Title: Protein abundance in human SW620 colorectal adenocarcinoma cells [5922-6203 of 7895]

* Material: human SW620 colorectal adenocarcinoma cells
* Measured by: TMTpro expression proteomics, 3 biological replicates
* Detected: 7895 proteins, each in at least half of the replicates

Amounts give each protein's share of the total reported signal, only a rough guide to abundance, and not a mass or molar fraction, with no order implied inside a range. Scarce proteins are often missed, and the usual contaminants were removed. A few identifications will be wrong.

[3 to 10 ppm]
* ABCB8 Mitochondrial potassium channel ATP-binding subunit
* ABHD13 Protein ABHD13
* ACBD6 Acyl-CoA-binding domain-containing protein 6
* ADAT3 Probable inactive tRNA-specific adenosine deaminase-like protein 3
* ADIPOR2 Adiponectin receptor protein 2
* AFG1L AFG1-like ATPase
* AKAP10 A-kinase anchor protein 10, mitochondrial
* AKAP11 A-kinase anchor protein 11
* ALG14 UDP-N-acetylglucosamine transferase subunit ALG14
* AMACR Alpha-methylacyl-CoA racemase
* AMOTL2 Angiomotin-like protein 2
* AMPD3 AMP deaminase 3
* ANAPC16 Anaphase-promoting complex subunit 16
* ANKRD16 Ankyrin repeat domain-containing protein 16
* AP4M1 AP-4 complex subunit mu-1
* APC Adenomatous polyposis coli protein
* APOBEC3G DNA dC->dU-editing enzyme APOBEC-3G
* APPL2 DCC-interacting protein 13-beta
* ARF3 ADP-ribosylation factor 3
* ARHGAP25 Rho GTPase-activating protein 25
* ARHGAP8 Rho GTPase-activating protein 8
* ASB6 Ankyrin repeat and SOCS box protein 6
* ATN1 Atrophin-1
* ATP1A3 Sodium/potassium-transporting ATPase subunit alpha-3
* ATRIP ATR-interacting protein
* AXIN2 Axin-2
* B3GALNT2 UDP-GalNAc:beta-1,3-N-acetylgalactosaminyltransferase 2
* BCAR3 Breast cancer anti-estrogen resistance protein 3
* BCAS3 BCAS3 microtubule associated cell migration factor
* BICD1 Protein bicaudal D homolog 1
* BLTP3B Bridge-like lipid transfer protein family member 3B
* BOD1 Biorientation of chromosomes in cell division protein 1
* BRMS1L Breast cancer metastasis-suppressor 1-like protein
* C1D Nuclear nucleic acid-binding protein C1D
* C6orf120 UPF0669 protein C6orf120
* C8orf76 Uncharacterized protein C8orf76
* CACNA2D1 Voltage-dependent calcium channel subunit alpha-2/delta-1
* CAMK1 Calcium/calmodulin-dependent protein kinase type 1
* CAP2 Adenylyl cyclase-associated protein 2
* CAPN5 Calpain-5
* CASP4 Caspase-4
* CCDC85B Coiled-coil domain-containing protein 85B
* CDAN1 Codanin-1
* CDC20 Cell division cycle protein 20 homolog
* CDC42EP1 Cdc42 effector protein 1
* CDK16 Cyclin-dependent kinase 16
* CDK2AP2 Cyclin-dependent kinase 2-associated protein 2
* CDKN2B Cyclin-dependent kinase 4 inhibitor B
* CENPK Centromere protein K
* CENPN Centromere protein N
* CENPS Centromere protein S
* CEP135 Centrosomal protein of 135 kDa
* CERS6 Ceramide synthase 6
* CHCHD10 Coiled-coil-helix-coiled-coil-helix domain-containing protein 10, mitochondrial
* CHST14 Carbohydrate sulfotransferase 14
* CHTF8 Chromosome transmission fidelity protein 8 homolog
* CLEC16A Protein CLEC16A
* CNNM4 Metal transporter CNNM4
* COBLL1 Cordon-bleu protein-like 1
* COL6A1 Collagen alpha-1(VI) chain
* COPRS Coordinator of PRMT5 and differentiation stimulator
* COX16 Cytochrome c oxidase assembly protein COX16 homolog, mitochondrial
* CPEB4 Cytoplasmic polyadenylation element-binding protein 4
* DAD1 Dolichyl-diphosphooligosaccharide--protein glycosyltransferase subunit DAD1
* DCAF10 DDB1- and CUL4-associated factor 10
* DCAF5 DDB1- and CUL4-associated factor 5
* DEGS1 Sphingolipid delta(4)-desaturase DES1
* DESI1 Desumoylating isopeptidase 1
* DGKE Diacylglycerol kinase epsilon
* DGLUCY D-glutamate cyclase, mitochondrial
* DHRSX Polyprenol dehydrogenase
* DIS3L DIS3-like exonuclease 1
* DLG5 Disks large homolog 5
* DMAC2L ATP synthase subunit s, mitochondrial
* DMD Dystrophin
* DNAAF2 Protein kintoun
* DPH1 2-(3-amino-3-carboxypropyl)histidine synthase subunit 1
* DROSHA Ribonuclease 3
* DTD2 D-aminoacyl-tRNA deacylase 2
* EFCAB14 EF-hand calcium-binding domain-containing protein 14
* ELF1 ETS-related transcription factor Elf-1
* ETFRF1 Electron transfer flavoprotein regulatory factor 1
* EXTL2 Exostosin-like 2
* EXTL3 Exostosin-like 3
* F8A1 40-kDa huntingtin-associated protein
* FABP6 Gastrotropin
* FAM185A Protein FAM185A
* FBXO38 F-box only protein 38
* GALNT1 Polypeptide N-acetylgalactosaminyltransferase 1
* GFRA3 GDNF family receptor alpha-3
* GGT1 Glutathione hydrolase 1 proenzyme
* GID4 Glucose-induced degradation protein 4 homolog
* GMIP GEM-interacting protein
* GNA12 Guanine nucleotide-binding protein subunit alpha-12
* GNG4 Guanine nucleotide-binding protein G(I)/G(S)/G(O) subunit gamma-4
* GNPTAB N-acetylglucosamine-1-phosphotransferase subunits alpha/beta
* GOLGA1 Golgin subfamily A member 1
* GORAB RAB6-interacting golgin
* GPSM1 G-protein-signaling modulator 1
* GTSE1 G2 and S phase-expressed protein 1
* HAUS5 HAUS augmin-like complex subunit 5
* HEATR6 HEAT repeat-containing protein 6
* HIGD1A HIG1 domain family member 1A, mitochondrial
* HJURP Holliday junction recognition protein
* HLA-E HLA class I histocompatibility antigen, alpha chain E
* HOOK2 Protein Hook homolog 2
* HPS5 BLOC-2 complex member HPS5
* ICE1 Little elongation complex subunit 1
* IGF1R Insulin-like growth factor 1 receptor
* ING3 Inhibitor of growth protein 3
* INO80C INO80 complex subunit C
* IP6K1 Inositol hexakisphosphate kinase 1
* IRF2 Interferon regulatory factor 2
* ITGA5 Integrin alpha-5
* ITM2C Integral membrane protein 2C
* ITPR1 Inositol 1,4,5-trisphosphate-gated calcium channel ITPR1
* KALRN Kalirin
* KLF3 Krueppel-like factor 3
* KXD1 KxDL motif-containing protein 1
* LAT2 Linker for activation of T-cells family member 2
* LENG1 Leukocyte receptor cluster member 1
* LPGAT1 Acyl-CoA:lysophosphatidylglycerol acyltransferase 1
* LPIN2 Phosphatidate phosphatase LPIN2
* LRRC20 Leucine-rich repeat-containing protein 20
* MARK4 MAP/microtubule affinity-regulating kinase 4
* MBIP MAP3K12-binding inhibitory protein 1
* MCF2L Guanine nucleotide exchange factor DBS
* MELTF Melanotransferrin
* MEST Mesoderm-specific transcript homolog protein
* METTL15 12S rRNA N(4)-cytidine methyltransferase METTL15
* METTL18 Histidine protein methyltransferase 1 homolog
* METTL9 Protein-L-histidine N-pros-methyltransferase
* MEX3A RNA-binding protein MEX3A
* Mgu Uroporphyrinogen-III synthase
* MIEN1 Migration and invasion enhancer 1
* MITD1 MIT domain-containing protein 1
* MLX Max-like protein X
* MNX1 Motor neuron and pancreas homeobox protein 1
* MSRB2 Methionine-R-sulfoxide reductase B2, mitochondrial
* MT1X Metallothionein-1X
* MTERF1 Transcription termination factor 1, mitochondrial
* MTHFSD Methenyltetrahydrofolate synthase domain-containing protein
* MYH8 Myosin-8
* MZT2B Mitotic-spindle organizing protein 2B
* N4BP2 NEDD4-binding protein 2
* NCBP2AS2 Protein NCBP2AS2
* NDEL1 Nuclear distribution protein nudE-like 1
* NDUFAF6 NADH dehydrogenase (ubiquinone) complex I, assembly factor 6
* NEK6 Serine/threonine-protein kinase Nek6
* NFX1 Transcriptional repressor NF-X1
* NME6 Nucleoside diphosphate kinase 6
* NMI N-myc-interactor
* NOMO1 BOS complex subunit NOMO1
* NOMO3 BOS complex subunit NOMO3
* NRDE2 Nuclear exosome regulator NRDE2
* NTAQ1 Protein N-terminal glutamine amidohydrolase
* NUDT12 NAD-capped RNA hydrolase NUDT12
* PARL Presenilin-associated rhomboid-like protein, mitochondrial
* PARP12 Protein mono-ADP-ribosyltransferase PARP12
* PARP14 Protein mono-ADP-ribosyltransferase PARP14
* PBX2 Pre-B-cell leukemia transcription factor 2
* PDCD7 Programmed cell death protein 7
* PDZK1 Na(+)/H(+) exchange regulatory cofactor NHE-RF3
* PEX16 Peroxisomal membrane protein PEX16
* PHYH Phytanoyl-CoA dioxygenase, peroxisomal
* PIGO GPI ethanolamine phosphate transferase 3, catalytic subunit
* PIK3CB Phosphatidylinositol 4,5-bisphosphate 3-kinase catalytic subunit beta isoform
* PLCG2 1-phosphatidylinositol 4,5-bisphosphate phosphodiesterase gamma-2
* PLEKHA4 Pleckstrin homology domain-containing family A member 4
* PLEKHJ1 Pleckstrin homology domain-containing family J member 1
* PLEKHO2 Pleckstrin homology domain-containing family O member 2
* POMGNT1 Protein O-linked-mannose beta-1,2-N-acetylglucosaminyltransferase 1
* POTEI POTE ankyrin domain family member I
* PPCDC Phosphopantothenoylcysteine decarboxylase
* PPM1L Protein phosphatase 1L
* PPP1R35 Protein phosphatase 1 regulatory subunit 35
* PPP2R2D Serine/threonine-protein phosphatase 2A 55 kDa regulatory subunit B delta isoform
* PPP3CC Serine/threonine-protein phosphatase 2B catalytic subunit gamma isoform
* PPTC7 Protein phosphatase PTC7 homolog
* PRMT6 Protein arginine N-methyltransferase 6
* PROM1 Prominin-1
* PROS1 Vitamin K-dependent protein S
* PROSER2 Proline and serine-rich protein 2
* PRR14L Protein PRR14L
* PRR36 Proline-rich protein 36
* PTGR1 Prostaglandin reductase 1
* PXMP2 Peroxisomal membrane protein 2
* PYGO2 Pygopus homolog 2
* RAB3IP Rab-3A-interacting protein
* RAC3 Ras-related C3 botulinum toxin substrate 3
* RAF1 RAF proto-oncogene serine/threonine-protein kinase
* RASA2 Ras GTPase-activating protein 2
* RBAK RB-associated KRAB zinc finger protein
* RBKS Ribokinase
* RBM38 RNA-binding protein 38
* RCN3 Reticulocalbin-3
* RFXAP Regulatory factor X-associated protein
* RGS19 Regulator of G-protein signaling 19
* RHOD Rho-related GTP-binding protein RhoD
* RHOF Rho-related GTP-binding protein RhoF
* RNF13 E3 ubiquitin-protein ligase RNF13
* RNF41 E3 ubiquitin-protein ligase NRDP1
* RNF7 RING-box protein 2
* RPP21 Ribonuclease P protein subunit p21
* RPP25L Ribonuclease P protein subunit p25-like protein
* RPS6KA4 Ribosomal protein S6 kinase alpha-4
* SCAND1 SCAN domain-containing protein 1
* SCD Stearoyl-CoA desaturase
* SELENOT Thioredoxin reductase-like selenoprotein T
* SERAC1 Protein SERAC1
* SERINC1 Serine incorporator 1
* SETMAR Histone-lysine N-methyltransferase SETMAR
* SFT2D3 Vesicle transport protein SFT2C
* SH3RF1 E3 ubiquitin-protein ligase SH3RF1
* SHPRH E3 ubiquitin-protein ligase SHPRH
* SIMC1 SUMO-interacting motif-containing protein 1
* SKA3 Spindle and kinetochore-associated protein 3
* SKI Ski oncogene
* SKP2 S-phase kinase-associated protein 2
* SLC12A9 Solute carrier family 12 member 9
* SLC15A4 Solute carrier family 15 member 4
* SLC17A5 Sialin
* SLC25A25 Mitochondrial adenyl nucleotide antiporter SLC25A25
* SLC25A40 Mitochondrial glutathione transporter SLC25A40
* SLC35A4 SLC35A4 upstream open reading frame protein
* SLC35E1 Solute carrier family 35 member E1
* SLC35E3 Solute carrier family 35 member E3
* SLC38A9 Neutral amino acid transporter 9
* SLC6A6 Sodium- and chloride-dependent taurine transporter
* SLC9A1 Sodium/hydrogen exchanger 1
* SLF1 SMC5-SMC6 complex localization factor protein 1
* SMPDL3B Acid sphingomyelinase-like phosphodiesterase 3b
* SMURF2 E3 ubiquitin-protein ligase SMURF2
* SNAPC4 snRNA-activating protein complex subunit 4
* SPAG1 Sperm-associated antigen 1
* STBD1 Starch-binding domain-containing protein 1
* STC2 Stanniocalcin-2
* STK25 Serine/threonine-protein kinase 25
* TAF8 Transcription initiation factor TFIID subunit 8
* TAOK2 Serine/threonine-protein kinase TAO2
* TAOK3 Serine/threonine-protein kinase TAO3
* TBC1D17 TBC1 domain family member 17
* TFE3 Transcription factor E3
* TIMM17A Mitochondrial import inner membrane translocase subunit Tim17-A
* TMEM106B Transmembrane protein 106B
* TMEM17 Transmembrane protein 17
* TMEM179B Transmembrane protein 179B
* TMEM181 Transmembrane protein 181
* TMEM41B Transmembrane protein 41B
* TMEM62 Transmembrane protein 62
* TOR3A Torsin-3A
* TRAF3IP1 TRAF3-interacting protein 1
* TRAF6 TNF receptor-associated factor 6
* TRNAU1AP tRNA selenocysteine 1-associated protein 1
* TTC17 Tetratricopeptide repeat protein 17
* UBAP1 Ubiquitin-associated protein 1
* UBASH3B Ubiquitin-associated and SH3 domain-containing protein B
* UBE2B Ubiquitin-conjugating enzyme E2 B
* UBE2C Ubiquitin-conjugating enzyme E2 C
* UBE3D E3 ubiquitin-protein ligase E3D
* UBN1 Ubinuclein-1
* UHRF2 E3 ubiquitin-protein ligase UHRF2
* UPRT Uracil phosphoribosyltransferase homolog
* UQCC4 Ubiquinol-cytochrome c reductase complex assembly factor 4
* VGLL4 Transcription cofactor vestigial-like protein 4
* VRK3 Serine/threonine-protein kinase VRK3
* WRN Bifunctional 3'-5' exonuclease/ATP-dependent helicase WRN
* XRCC3 DNA repair protein XRCC3
* ZBTB2 Zinc finger and BTB domain-containing protein 2
* ZBTB20 Zinc finger and BTB domain-containing protein 20
* ZC2HC1A Zinc finger C2HC domain-containing protein 1A
* ZCCHC7 Zinc finger CCHC domain-containing protein 7
* ZFYVE1 Zinc finger FYVE domain-containing protein 1
* ZHX3 Zinc fingers and homeoboxes protein 3
* ZNF281 Zinc finger protein 281
* ZNF428 Zinc finger protein 428
* ZNF511 Zinc finger protein 511
* ZNF574 Zinc finger protein 574
* ZNF668 Zinc finger protein 668
* ZNF691 Zinc finger protein 691
* ZNF740 Zinc finger protein 740
* ZNFX1 NFX1-type zinc finger-containing protein 1